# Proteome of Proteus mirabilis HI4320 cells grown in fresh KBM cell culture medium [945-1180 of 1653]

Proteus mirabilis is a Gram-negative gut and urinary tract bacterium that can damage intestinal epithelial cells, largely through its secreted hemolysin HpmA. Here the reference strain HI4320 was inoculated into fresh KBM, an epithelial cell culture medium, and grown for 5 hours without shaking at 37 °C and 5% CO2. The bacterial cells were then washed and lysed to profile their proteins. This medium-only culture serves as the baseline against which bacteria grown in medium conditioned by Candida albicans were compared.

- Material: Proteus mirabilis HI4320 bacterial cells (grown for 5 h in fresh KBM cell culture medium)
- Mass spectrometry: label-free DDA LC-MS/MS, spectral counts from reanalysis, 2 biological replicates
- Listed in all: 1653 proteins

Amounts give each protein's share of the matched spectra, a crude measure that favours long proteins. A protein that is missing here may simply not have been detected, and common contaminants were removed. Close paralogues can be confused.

osmY_1 (Osmotically-inducible protein Y): 0.013%; ubiF_1 (2-octaprenyl-3-methyl-6-methoxy-1,4-benzoquinol hydroxylase): 0.013%; yjjG (Haloacid dehalogenase-like hydrolase): 0.013%; artP (Arginine transport ATP-binding protein ArtP): 0.013%; sinR (Transcriptional regulator): 0.013%; AM402_19045 (Protein YjdM): 0.013%; AM402_08060 (DNA-damage-inducible protein): 0.013%; smpB (SsrA-binding protein): 0.013%; PM64421b_00023 (Conjugal transfer protein TraG): 0.013%; nusA_2 (Multifunctional fusion protein): 0.013%; AM402_15050 (Paraquat-inducible protein B): 0.013%; nagK (N-acetyl-D-glucosamine kinase): 0.013%; fliI (Flagellum-specific ATP synthase): 0.013%; msrA (Peptide methionine sulfoxide reductase MsrA): 0.013%; aroQ (3-dehydroquinate dehydratase): 0.013%; nlpI (Lipoprotein NlpI): 0.013%; hcp (Hydroxylamine reductase): 0.013%; def_1 (Peptide deformylase): 0.013%; iscA (Iron-binding protein IscA): 0.013%; AM402_12025 (Protease SohB): 0.013%; potB (Spermidine/putrescine transport system permease protein PotB): 0.013%; I3679_016930 (Sigma 54-interacting transcriptional regulator): 0.013%; ubiD (3-octaprenyl-4-hydroxybenzoate carboxy-lyase): 0.013%; murF (UDP-N-acetylmuramoyl-tripeptide--D-alanyl-D-alanine ligase): 0.013%.
pdxH (Pyridoxine/pyridoxamine 5'-phosphate oxidase): 0.013%; nrdR (Transcriptional repressor NrdR): 0.013%; AM402_15320 (MBL fold metallo-hydrolase): 0.013%; rsmC (Ribosomal RNA small subunit methyltransferase C): 0.013%; yceD (Large ribosomal RNA subunit accumulation protein YceD): 0.013%; AM402_09850 (Flagellar hook-associated protein 2): 0.013%, detected in 1 of 2; gadC (Glutamate/gamma-aminobutyrate antiporter): 0.012%, detected in 1 of 2; bepA (Beta-barrel assembly-enhancing protease): 0.012%, detected in 1 of 2; radA (DNA repair protein RadA): 0.012%; coaA (Pantothenate kinase): 0.012%; dapE (Succinyl-diaminopimelate desuccinylase): 0.012%; pabB (Aminodeoxychorismate synthase component 1): 0.012%; dcd (dCTP deaminase): 0.012%; valS_3 (valine--tRNA ligase): 0.012%; AM402_08865 (Long-chain fatty acid transport protein): 0.012%; trkA (Trk system potassium uptake protein TrkA): 0.012%; I3679_009910 (Tripeptide aminopeptidase): 0.012%; rcsD (Phosphotransferase RcsD): 0.012%; nsrR (HTH-type transcriptional repressor NsrR): 0.012%; AM402_03905 (UPF0597 protein AM402_03905): 0.012%; nikA (Nickel ABC transporter, nickel/metallophore periplasmic binding protein): 0.012%; ibaG (BolA family iron metabolism protein IbaG): 0.012%; flgE (Flagellar hook protein FlgE): 0.012%; rumA (23S rRNA (uracil(1939)-C(5))-methyltransferase RlmD): 0.012%.
glpD (Glycerol-3-phosphate dehydrogenase): 0.012%; waaA (3-deoxy-D-manno-octulosonic acid transferase): 0.012%; ravA_3 (ATPase RavA): 0.012%; AM402_03605 (DNA-binding protein): 0.012%; AM402_12650 (Isoaspartyl peptidase): 0.012%; ppk1 (Polyphosphate kinase): 0.012%; hisF (Imidazole glycerol phosphate synthase subunit HisF): 0.012%; rraA (Regulator of ribonuclease activity A): 0.012%; purT (Formate-dependent phosphoribosylglycinamide formyltransferase): 0.012%; PW210_002500 (Hotdog fold thioesterase): 0.012%; narL (DNA-binding response regulator): 0.012%; AM402_13265 (Acetolactate synthase large subunit): 0.012%; fabY (Fatty acid biosynthesis protein FabY): 0.012%; gloB (Hydroxyacylglutathione hydrolase): 0.012%; dcuA (C4-dicarboxylate transporter): 0.012%; leuA (2-isopropylmalate synthase): 0.012%, detected in 1 of 2; feoB (Ferrous iron transport protein B): 0.011%; AM402_10915 (ABC transporter substrate-binding protein): 0.011%; dppF (ABC transporter ATP-binding protein): 0.011%; NCTC11938_03260 (AsmA family): 0.011%; sufB (Fe-S cluster assembly protein SufB): 0.011%; damX (Putative membrane protein): 0.011%; uvrB (UvrABC system protein B): 0.011%; cheY (Chemotaxis protein CheY): 0.011%, detected in 1 of 2.
PW210_002983 (Glycosyltransferase family 4 protein): 0.011%; proP (Glycine betaine/L-proline transporter ProP): 0.011%; recD (RecBCD enzyme subunit RecD): 0.011%; nrdE (Ribonucleoside-diphosphate reductase): 0.011%; tssI (Type VI secretion system tip protein VgrG): 0.011%; rsgA (Small ribosomal subunit biogenesis GTPase RsgA): 0.011%; htpX_3 (Protease): 0.011%; PM64421b_00010 (Toxin): 0.011%; can (Carbonic anhydrase): 0.011%; tagH (Type VI secretion system-associated FHA domain protein TagH): 0.011%; cyaY (Iron-sulfur cluster assembly protein CyaY): 0.011%; pstB (Phosphate ABC transporter ATP-binding protein): 0.011%; sufE (Cysteine desufuration protein SufE): 0.011%; PW210_000856 (Uncharacterized protein): 0.011%; walN (Putative GT4 family glycosyltransferase): 0.011%; birA (Bifunctional ligase/repressor BirA): 0.011%; AM402_11880 (DUF4377 domain-containing protein): 0.011%; AM402_20385 (DUF937 domain-containing protein): 0.011%; tolQ (Tol-Pal system protein TolQ): 0.011%; uvrD (DNA helicase II): 0.011%; PM64421b_00053 (Antitoxin): 0.011%; yciH (Uncharacterized protein YciH): 0.011%; yihD (Protein of uncharacterized function (DUF1040)): 0.011%; AM402_01715 (Lipopolysaccharide biosynthesis protein): 0.011%.
deoK (Deoxyribokinase): 0.011%; ypeA (GNAT family acetyltransferase): 0.011%; yffB (ArsC family reductase): 0.011%; ruvA (Holliday junction branch migration complex subunit RuvA): 0.011%; AM402_10260 (Oligopeptidase B): 0.011%; AM402_02455 (Phosphoglycolate phosphatase): 0.011%; pxpA (5-oxoprolinase subunit A): 0.011%, detected in 1 of 2; glnD (Bifunctional uridylyltransferase/uridylyl-removing enzyme): 0.011%, detected in 1 of 2; PM64421b_00013 (Uncharacterized protein): 0.011%, detected in 1 of 2; pagP (Lipid A acyltransferase PagP): 0.011%; I3679_010615 (Phage protein): 0.011%; terZ (TerZ): 0.011%; rfaQ (Lipopolysaccharide heptosyltransferase III): 0.011%; dedD (Cell division protein DedD): 0.011%; fetA (Iron ABC transporter ATP-binding protein FetA): 0.011%; PW210_003787 (Helix-turn-helix transcriptional regulator): 0.011%; NCTC11938_05222 (Lipoprotein): 0.01%; aroE (Shikimate dehydrogenase (NADP(+))): 0.01%; AM402_19840 (Ribonuclease): 0.01%; elaB (Bacterial protein of uncharacterized function (DUF883)): 0.01%; epmB (L-lysine 2,3-aminomutase): 0.01%; frdD (Fumarate reductase subunit D): 0.01%; gcvH (Glycine cleavage system H protein): 0.01%; PW210_004113 (Plasmid stability/partitioning protein): 0.01%.
yabJ_1 (Endoribonuclease): 0.01%; flgM (Negative regulator of flagellin synthesis): 0.01%; fliG (Flagellar motor switch protein FliG): 0.01%, detected in 1 of 2; macA (Macrolide transporter subunit MacA): 0.01%; yegS (Probable lipid kinase YegS-like): 0.01%; recC (RecBCD enzyme subunit RecC): 0.01%; ruvB (Holliday junction branch migration complex subunit RuvB): 0.01%; fdoI (Formate dehydrogenase cytochrome b556 subunit): 0.01%; rlmM (Ribosomal RNA large subunit methyltransferase M): 0.01%; yjgA (Dual-action ribosomal maturation protein DarP): 0.01%; mukF (Chromosome partition protein MukF): 0.01%; htrB (Lipid A biosynthesis acyltransferase): 0.01%; ptsN (Nitrogen regulatory protein): 0.01%; AM402_02950 (C4-dicarboxylate ABC transporter): 0.0099%; nth (Endonuclease III): 0.0099%; hisA (1-(5-phosphoribosyl)-5-[(5-phosphoribosylamino)methylideneamino] imidazole-4-carboxamide isomerase): 0.0099%; epmA (Elongation factor P--(R)-beta-lysine ligase): 0.0099%; erpA (Iron-sulfur cluster insertion protein ErpA): 0.0099%; metC_5 (Cystathionine beta-lyase): 0.0098%; tcyP (L-cystine transporter): 0.0098%; AM402_00495 (IS200/IS605 family transposase): 0.0098%; fabG_1 (Short chain dehydrogenase): 0.0098%; walR (Putative GT4 family glycosyltransferase): 0.0098%; I3679_009695 (DUF465 domain-containing protein): 0.0097%.
djlA (Co-chaperone protein DjlA): 0.0097%; yebF (Protein YebF): 0.0097%; ratA (Ribosome association toxin RatA): 0.0097%; bioH (Pimeloyl-[acyl-carrier protein] methyl ester esterase): 0.0096%, detected in 1 of 2; NCTC11938_04273 (DUF924 domain-containing protein): 0.0096%; bolA (DNA-binding transcriptional regulator BolA): 0.0095%; iscR (Iron-sulfur cluster transcriptional regulator): 0.0095%; coaD (Phosphopantetheine adenylyltransferase): 0.0094%; lpoB (Penicillin-binding protein activator LpoB): 0.0094%; cydC (Glutathione/L-cysteine transport system ATP-binding/permease protein CydC): 0.0094%; PW210_001767 (DUF3748 domain-containing protein): 0.0094%; hisG (ATP phosphoribosyltransferase): 0.0094%; ureE (Urease accessory protein UreE): 0.0094%; yfcD (NUDIX hydrolase): 0.0093%; AM402_15790 (Acetyltransferase): 0.0092%; argD (Acetylornithine/succinyldiaminopimelate aminotransferase): 0.0092%; AM402_01190 (Deoxyribodipyrimidine photo-lyase): 0.0092%; AM402_14960 (N-acetyltransferase): 0.0092%; NCTC10975_01112 (Lipopolysaccharide core biosynthesis protein): 0.0092%; PW210_000652 (Glutathione S-transferase N-terminal domain-containing protein): 0.0092%; recJ (Single-stranded-DNA-specific exonuclease RecJ): 0.0092%; frdC (Fumarate reductase subunit C): 0.0091%; argB (Acetylglutamate kinase): 0.009%; pabA (Aminodeoxychorismate synthase component II): 0.009%.
AM402_04960 (DUF4156 domain-containing protein): 0.009%; diaA (DnaA initiator-associating protein DiaA): 0.009%; mltC (peptidoglycan lytic exotransglycosylase): 0.009%; I3679_018300 (Ribbon-helix-helix domain-containing protein): 0.009%; fliM (Flagellar motor switch protein FliM): 0.0089%; kefG (Glutathione-regulated potassium-efflux system ancillary protein KefG): 0.0088%; walM (WalM): 0.0088%; xecE (D-threitol dehydrogenase): 0.0088%; AM402_11845 (YcjX family protein): 0.0088%; AM402_13550 (Phosphatase): 0.0088%; leuC (3-isopropylmalate dehydratase large subunit): 0.0088%; helD (DNA 3'-5' helicase): 0.0088%; rseP (Zinc metalloprotease): 0.0088%; glpR (DNA-binding transcriptional repressor GlpR): 0.0088%; terW (Tellurium resistance protein): 0.0088%; cof (Haloacid dehalogenase-like hydrolase): 0.0088%; AM402_10920 (Nitrite reductase large subunit): 0.0086%, detected in 1 of 2; yhdE_2 (Nucleoside triphosphate pyrophosphatase): 0.0086%, detected in 1 of 2; AM402_09045 (Membrane-bound PQQ-dependent dehydrogenase, glucose/quinate/shikimate family): 0.0086%, detected in 1 of 2; cysB_2 (Cys regulon transcriptional activator ( LysR-family transcriptional regulator)): 0.0086%, detected in 1 of 2; tkrA (Glyoxylate/hydroxypyruvate reductase B): 0.0086%, detected in 1 of 2; ilvM (Acetolactate synthase 2 small subunit): 0.0086%, detected in 1 of 2; slmA (Nucleoid occlusion factor SlmA): 0.0086%; rnd (Ribonuclease D): 0.0086%.
ppiA (Peptidyl-prolyl cis-trans isomerase): 0.0086%; rumC (DNA recombination protein): 0.0086%; thrB (Homoserine kinase): 0.0086%; ycaR (UPF0434 protein AM402_15375): 0.0086%; HZ283_07160 (Dipeptidase): 0.0086%; exbB (Biopolymer transport protein ExbB): 0.0086%; lptG (LPS export ABC transporter permease LptG): 0.0084%; recR (Recombination protein RecR): 0.0084%; yceB (Uncharacterized lipoprotein yceB): 0.0084%; PW210_003783 (MmcQ/YjbR family DNA-binding protein): 0.0084%; AM402_18715 (Tm-1-like ATP-binding domain-containing protein): 0.0084%; dcuC_1 (C4-dicarboxylate transporter DcuC): 0.0084%; AM402_04445 (DNA repair protein): 0.0084%; sstT (Serine/threonine transporter SstT): 0.0084%; AM402_17315 (Pyridoxal phosphate homeostasis protein): 0.0084%; AM402_20530 (Serine hydrolase): 0.0084%; NCTC11938_05231 (2-oxoglutarate and Fe(II)-dependent oxygenase superfamily protein): 0.0084%; nhaR (Transcriptional activator protein NhaR): 0.0084%; hybA (Hydrogenase 2 operon protein HybA): 0.0084%; mdaB (Modulator of drug activity B (Subunit of NADPH quinone reductase)): 0.0084%; rnt (Ribonuclease T): 0.0084%; cheW (Chemotaxis protein CheW): 0.0084%; fre (NAD(P)H-flavin reductase): 0.0082%; drrA (ABC transporter): 0.0082%.
AM402_13625 (ParB-like nuclease domain-containing protein): 0.0082%; AM402_15330 (L,D-transpeptidase): 0.0082%; iciA (HTH-type transcriptional regulator ArgP): 0.0082%; AM402_03345 (Valine--pyruvate transaminase): 0.0082%; rnfC (Ion-translocating oxidoreductase complex subunit C): 0.0082%; NCTC11938_02509 (Nucleotidyl transferase of uncharacterized function (DUF1814)): 0.0082%; AM402_05925 (DUF1190 family protein): 0.0082%; cheB (Protein-glutamate methylesterase/protein-glutamine glutaminase): 0.0082%; AM402_10220 (Peptidase M15): 0.0082%; rlmA (23S rRNA (Guanine(745)-N(1))-methyltransferase): 0.008%; moaD (Molybdopterin synthase sulfur carrier subunit): 0.008%; argH (Argininosuccinate lyase): 0.008%; PW210_001853 (Class I SAM-dependent methyltransferase): 0.008%; menF (Isochorismate synthase MenF): 0.008%; pepN (Aminopeptidase N): 0.008%; xseA (Exodeoxyribonuclease 7 large subunit): 0.008%; ftsX (Cell division protein FtsX): 0.008%; fliN (Flagellar motor switch protein FliN): 0.008%, detected in 1 of 2; fliZ (FliZ): 0.008%, detected in 1 of 2; dgt (Deoxyguanosinetriphosphate triphosphohydrolase): 0.0079%.